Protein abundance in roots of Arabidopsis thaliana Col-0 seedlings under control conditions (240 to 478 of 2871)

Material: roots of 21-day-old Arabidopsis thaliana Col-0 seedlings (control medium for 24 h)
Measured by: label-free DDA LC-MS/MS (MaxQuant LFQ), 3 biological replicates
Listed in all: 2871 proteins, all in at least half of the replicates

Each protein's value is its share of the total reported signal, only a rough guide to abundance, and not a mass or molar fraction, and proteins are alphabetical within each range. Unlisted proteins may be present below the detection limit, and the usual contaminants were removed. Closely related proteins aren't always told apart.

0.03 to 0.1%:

| Gene name | Name |
| --- | --- |
| AAC2 | ADP,ATP carrier protein 2, mitochondrial |
| AAE3 | Oxalate--CoA ligase |
| ABCB4 | ABC transporter B family member 4 |
| ACA8 | Calcium-transporting ATPase 8, plasma membrane-type |
| ACLB-1 | ATP-citrate synthase beta chain protein 1 |
| AED3 | Aspartyl protease AED3 |
| AGAL3 | Alpha-galactosidase 3 |
| AGP31 | Non-classical arabinogalactan protein 31 |
| AGT1 | Serine--glyoxylate aminotransferase |
| AHA2 | ATPase 2, plasma membrane-type |
| AIG2B | Protein AIG2 B |
| ALATS | Alanine--tRNA ligase |
| ALDH2C4 | Aldehyde dehydrogenase family 2 member C4 |
| ALDH7B4 | Aldehyde dehydrogenase family 7 member B4 |
| AMC4 | Metacaspase-4 |
| ANN2 | Annexin D2 |
| APM1 | Aminopeptidase M1 |
| APXS | L-ascorbate peroxidase S, chloroplastic/mitochondrial |
| ASP1 | Aspartate aminotransferase, mitochondrial |
| AT1G03230.1 | Eukaryotic aspartyl protease family protein |
| At1g09620 | Leucine--tRNA ligase, cytoplasmic |
| At1g13930 | Nodulin-related protein 2 |
| AT1G15820.1 | light harvesting complex photosystem II subunit 6 |
| AT1G18270 | ketose-bisphosphate aldolase class-II family protein |
| At1g23190 | Probable phosphoglucomutase, cytoplasmic 1 |
| At1g30230 | Elongation factor 1-delta 1 |
| AT1G33590 | Leucine-rich repeat (LRR) family protein |
| At1g57720 | Probable elongation factor 1-gamma 2 |
| At1g70730 | Probable phosphoglucomutase, cytoplasmic 2 |
| At1g76160 | SKU5 similar 5 |
| At2g21390 | Coatomer subunit alpha-2 |
| At2g21870 | Probable ATP synthase 24 kDa subunit, mitochondrial |
| At2g30620 | Histone H1.2 |
| At2g30930 | Expressed protein |
| At3g02880 | Probable inactive receptor kinase At3g02880 |
| AT3G11930 | Adenine nucleotide alpha hydrolases-like superfamily protein |
| At3g12390 | Nascent polypeptide-associated complex subunit alpha-like protein 1 |
| At3g13930 | Dihydrolipoyllysine-residue acetyltransferase component 2 of pyruvate dehydrogenase complex, mitochondrial |
| AT3G17020 | Adenine nucleotide alpha hydrolases-like superfamily protein |
| AT3G23600 | alpha/beta-Hydrolases superfamily protein |
| At3g24170 | Glutathione reductase, cytosolic |
| At3g26720 | Alpha-mannosidase At3g26720 |
| AT3G52500.1 | Eukaryotic aspartyl protease family protein |
| At3g54400 | Eukaryotic aspartyl protease family protein |
| AT3G55410 | 2-oxoglutarate dehydrogenase%2C E1 component |
| At3g62120 | Proline--tRNA ligase, cytoplasmic |
| At4g15610 | CASP-like protein 1D1 |
| At4g24830 | Argininosuccinate synthase, chloroplastic |
| At4g30140 | GDSL esterase/lipase At4g30140 |
| At4g34450 | Coatomer subunit gamma |
| AT5G11200 | DEAD/DEAH box RNA helicase family protein |
| At5g13450 | ATP synthase subunit O, mitochondrial |
| AT5G19780.1 | tubulin alpha-5 |
| At5g44380 | Berberine bridge enzyme-like 24 |
| AT5G63680 | Pyruvate kinase family protein |
| BAG7 | BAG family molecular chaperone regulator 7 |
| BAS1 | 2-Cys peroxiredoxin BAS1, chloroplastic |
| BCA1 | Beta carbonic anhydrase 1, chloroplastic |
| BETAC-AD | Beta-adaptin-like protein C |
| BXL1 | Beta-D-xylosidase 1 |
| CAD4 | Cinnamyl alcohol dehydrogenase 4 |
| CARB | Carbamoyl phosphate synthase arginine-specific large chain, chloroplastic |
| CAT2 | Catalase-2 |
| CCT1 | T-complex protein 1 subunit alpha |
| CCT2 | T-complex protein 1 subunit beta |
| CCT3 | T-complex protein 1 subunit gamma |
| CCT4 | T-complex protein 1 subunit delta |
| CCT6A | T-complex protein 1 subunit zeta 1 |
| CCT7 | T-complex protein 1 subunit eta |
| CCT8 | T-complex protein 1 subunit theta |
| ChiC | Class V chitinase |
| CLPC1 | Chaperone protein ClpC1, chloroplastic |
| CNX1 | Calnexin homolog 1 |
| CPK3 | Calcium-dependent protein kinase 3 |
| CPN60B2 | Chaperonin 60 subunit beta 2, chloroplastic |
| CRRSP38 | Cysteine-rich repeat secretory protein 38 |
| CRT1 | Calreticulin-1 |
| CRT2 | Calreticulin-2 |
| CSD1 | Superoxide dismutase [Cu-Zn] 1 |
| CSY4 | Citrate synthase 4, mitochondrial |
| CWINV1 | Beta-fructofuranosidase, insoluble isoenzyme CWINV1 |
| CYCLASE1 | Cyclase-like protein 1 |
| CYOP | Probable cytosolic oligopeptidase A |
| CYSC1 | Bifunctional L-3-cyanoalanine synthase/cysteine synthase C1, mitochondrial |
| CYTB5-E | Cytochrome b5 isoform E |
| DIM | Delta(24)-sterol reductase |
| DTC | Mitochondrial dicarboxylate/tricarboxylate transporter DTC |
| EBP1 | ERBB-3 BINDING PROTEIN 1 |
| FACT | Fatty alcohol:caffeoyl-CoA acyltransferase |
| FDH1 | Formate dehydrogenase, chloroplastic/mitochondrial |
| FKBP62 | Peptidyl-prolyl cis-trans isomerase FKBP62 |
| FUM1 | Fumarate hydratase 1, mitochondrial |
| GAMMACA2 | Gamma carbonic anhydrase 2, mitochondrial |
| GAPA1 | Glyceraldehyde-3-phosphate dehydrogenase GAPA1, chloroplastic |
| GAPB | Glyceraldehyde-3-phosphate dehydrogenase GAPB, chloroplastic |
| GAPCP1 | Glyceraldehyde-3-phosphate dehydrogenase GAPCP1, chloroplastic |
| GDI2 | Guanosine nucleotide diphosphate dissociation inhibitor 2 |
| GDPD5 | Glycerophosphodiester phosphodiesterase GDPD5 |
| GDPDL3 | Glycerophosphodiester phosphodiesterase GDPDL3 |
| GDPDL4 | Glycerophosphodiester phosphodiesterase GDPDL4 |
| GER3 | Germin-like protein subfamily 3 member 3 |
| GGP1 | Gamma-glutamyl peptidase 1 |
| GLN1-1 | Glutamine synthetase cytosolic isozyme 1-1 |
| GLN1-3 | Glutamine synthetase cytosolic isozyme 1-3 |
| GLPK | Glycerol kinase |
| GLU2 | Ferredoxin-dependent glutamate synthase 2, chloroplastic |
| GRF4 | 14-3-3-like protein GF14 phi |
| GRF5 | 14-3-3-like protein GF14 upsilon |
| GRF8 | 14-3-3-like protein G-BOX factor 14 kappa |
| GSH1 | Glutamate--cysteine ligase, chloroplastic |
| GSTU13 | Glutathione S-transferase U13 |
| HEXO1 | Beta-hexosaminidase 1 |
| HSP70-10 | Heat shock 70 kDa protein 10, mitochondrial |
| HSP70-4 | Heat shock 70 kDa protein 4 |
| HSP70-6 | Heat shock 70 kDa protein 6, chloroplastic |
| IAR4 | Pyruvate dehydrogenase E1 component subunit alpha-2, mitochondrial |
| IDH1 | Isocitrate dehydrogenase [NAD] regulatory subunit 1, mitochondrial |
| JAL22 | Jacalin-related lectin 22 |
| JAL35 | Jacalin-related lectin 35 |
| KAS1 | 3-oxoacyl-[acyl-carrier-protein] synthase I, chloroplastic |
| KTI5 | Kunitz trypsin inhibitor 5 |
| LACS4 | Long chain acyl-CoA synthetase 4 |
| LHCA1 | Chlorophyll a-b binding protein 6, chloroplastic |
| LHCA3 | Photosystem I chlorophyll a/b-binding protein 3-1, chloroplastic |
| LHCA4 | Chlorophyll a-b binding protein 4, chloroplastic |
| LHCB1.3 | Chlorophyll a-b binding protein 1, chloroplastic |
| LHCB4.1 | Chlorophyll a-b binding protein CP29.1, chloroplastic |
| LHCB4.2 | Chlorophyll a-b binding protein CP29.2, chloroplastic |
| LTP1 | Non-specific lipid-transfer protein 1 |
| MBD10 | Methyl-CpG-binding domain-containing protein 10 |
| MLP329 | MLP-like protein 329 |
| MOD1 | Enoyl-[acyl-carrier-protein] reductase [NADH], chloroplastic |
| MS2 | 5-methyltetrahydropteroyltriglutamate--homocysteine methyltransferase 2 |
| MSD1 | Superoxide dismutase [Mn] 1, mitochondrial |
| MTHFR1 | Methylenetetrahydrofolate reductase (NADH) 1 |
| NDPK3 | Nucleoside diphosphate kinase III, chloroplastic/mitochondrial |
| NIR1 | Ferredoxin--nitrite reductase, chloroplastic |
| NIT3 | Nitrilase 3 |
| NMT2 | Phosphoethanolamine N-methyltransferase 2 |
| NSP4 | Thiohydroximate-O-sulfate sulfur/sulfate-lyase (nitrile-forming) NSP4 |
| NTR2 | Thioredoxin reductase 2 |
| NUCL1 | Nucleolin 1 |
| NUDT3 | Nudix hydrolase 3 |
| OASB | Cysteine synthase, chloroplastic/chromoplastic |
| OMT1 | Flavone 3'-O-methyltransferase 1 |
| PAF1 | Proteasome subunit alpha type-1-A |
| PATL4 | Patellin-4 |
| PDC2 | Pyruvate decarboxylase 2 |
| PDH2 | Pyruvate dehydrogenase E1 component subunit beta-1, mitochondrial |
| PDIL1-2 | Protein disulfide isomerase-like 1-2 |
| PDIL1-4 | Protein disulfide isomerase-like 1-4 |
| PED1 | 3-ketoacyl-CoA thiolase 2, peroxisomal |
| PER34 | Peroxidase 34 |
| PER44 | Peroxidase 44 |
| PGD2 | 6-phosphogluconate dehydrogenase, decarboxylating 2 |
| PHB3 | Prohibitin-3, mitochondrial |
| PHT1-1/PHT1-2 | Inorganic phosphate transporter 1-1 |
| PIP1-3 | Aquaporin PIP1-3 |
| PIP1-5 | Probable aquaporin PIP1-5 |
| PIP2-7 | Aquaporin PIP2-7 |
| PLAT1 | PLAT domain-containing protein 1 |
| PLDDELTA | Phospholipase D delta |
| PME17 | Probable pectinesterase/pectinesterase inhibitor 17 |
| POP2 | Gamma-aminobutyrate transaminase POP2, mitochondrial |
| PP2AA2 | Serine/threonine-protein phosphatase 2A 65 kDa regulatory subunit A beta isoform |
| PPC2 | Phosphoenolpyruvate carboxylase 2 |
| PPC3 | Phosphoenolpyruvate carboxylase 3 |
| PRXIIB | Peroxiredoxin-2B |
| psaA | Photosystem I P700 chlorophyll a apoprotein A1 |
| psaB | Photosystem I P700 chlorophyll a apoprotein A2 |
| psaD1/PSAD2 | Photosystem I reaction center subunit II-1, chloroplastic |
| PSAF | Photosystem I reaction center subunit III, chloroplastic |
| PSAT1 | Phosphoserine aminotransferase 1, chloroplastic |
| psbA | Photosystem II protein D1 |
| PSBP1 | Oxygen-evolving enhancer protein 2-1, chloroplastic |
| PSBS | Photosystem II 22 kDa protein, chloroplastic |
| RBCS-1A | Ribulose bisphosphate carboxylase small subunit 1A, chloroplastic |
| RD21B | Probable cysteine protease RD21B |
| RD21C | Probable cysteine protease RD21C |
| RIDA | Reactive Intermediate Deaminase A, chloroplastic |
| RPL10A | Large ribosomal subunit protein uL16z |
| RPL10AB | Large ribosomal subunit protein uL1y |
| RPL11B/RPL11A | Large ribosomal subunit protein uL5y/uL5x/uL5w |
| RPL13AB | Large ribosomal subunit protein uL13y |
| RPL14B | Large ribosomal subunit protein eL14y |
| RPL15B/RPL15A | Large ribosomal subunit protein eL15y |
| RPL17B | Large ribosomal subunit protein uL22y |
| RPL18AB/RPL18AD/RPL18A1/… | Large ribosomal subunit protein eL20y |
| RPL19A | Large ribosomal subunit protein eL19x |
| RPL21E/RPL21A | Large ribosomal subunit protein eL21x/eL21w |
| RPL22C | Large ribosomal subunit protein eL22y |
| RPL23A | Large ribosomal subunit protein uL14x/uL14z/uL14y |
| RPL23AB/RPL23AA | Large ribosomal subunit protein uL23y |
| RPL24B/RPL24A | Large ribosomal subunit protein eL24y |
| RPL26A | Large ribosomal subunit protein uL24z |
| RPL27AC/RPL27AB | Large ribosomal subunit protein uL15x |
| RPL27C | Large ribosomal subunit protein eL27x |
| RPL28A | Large ribosomal subunit protein eL28z |
| RPL32B | Large ribosomal subunit protein eL32y |
| RPL34B | Large ribosomal subunit protein eL34y |
| RPL35A | Large ribosomal subunit protein uL29z |
| RPL6A | Large ribosomal subunit protein eL6z |
| RPL7AB | Large ribosomal subunit protein eL8y |
| RPN1A | 26S proteasome non-ATPase regulatory subunit 2 homolog A |
| RPN6 | 26S proteasome non-ATPase regulatory subunit 11 homolog |
| RPP2B | Large ribosomal subunit protein P2y |
| RPS10A | Small ribosomal subunit protein eS10z |
| RPS11A | Small ribosomal subunit protein uS17z |
| RPS12C | Small ribosomal subunit protein eS12y |
| RPS13B | Small ribosomal subunit protein uS15y |
| RPS14B | Small ribosomal subunit protein uS11y |
| RPS15AA | Small ribosomal subunit protein uS8z/uS8w |
| RPS16C/RPS16B | Small ribosomal subunit protein uS9x |
| RPS17B/RPS17A | Small ribosomal subunit protein eS17y |
| RPS19A | Small ribosomal subunit protein eS19z |
| RPS20A | Small ribosomal subunit protein uS10z/uS10x |
| RPS25E/RPS25A | Small ribosomal subunit protein eS25w |
| RPS26B | Small ribosomal subunit protein eS26z |
| RPT2A/RPT2B | 26S proteasome regulatory subunit 4 homolog A |
| RPT6A/RPT6B | 26S proteasome regulatory subunit 8 homolog A |
| SAR1A | Small COPII coat GTPase SAR1A |
| SBT1.4 | Subtilisin-like protease SBT1.4 |
| SBT4.12 | Subtilisin-like protease SBT4.12 |
| SDH1-1 | Succinate dehydrogenase [ubiquinone] flavoprotein subunit 1, mitochondrial |
| SDR4 | Short-chain dehydrogenase reductase 4 |
| SEC31B | Protein transport protein SEC31 homolog B |
| SSL12 | Protein STRICTOSIDINE SYNTHASE-LIKE 12 |
| SYT1 | Synaptotagmin-1 |
| THFS | Formate--tetrahydrofolate ligase |
| TIM | Triosephosphate isomerase, chloroplastic |
| TPP2 | Tripeptidyl-peptidase 2 |
| TUFA | Elongation factor Tu, mitochondrial |
| UXS5 | UDP-glucuronic acid decarboxylase 5 |
| VDAC2 | Mitochondrial outer membrane protein porin 2 |
| VDAC3 | Mitochondrial outer membrane protein porin 3 |
| VHA-D | V-type proton ATPase subunit D |
| VHA-d2 | V-type proton ATPase subunit d2 |
| XYL1 | Alpha-xylosidase 1 |
| YchF1 | Obg-like ATPase 1 |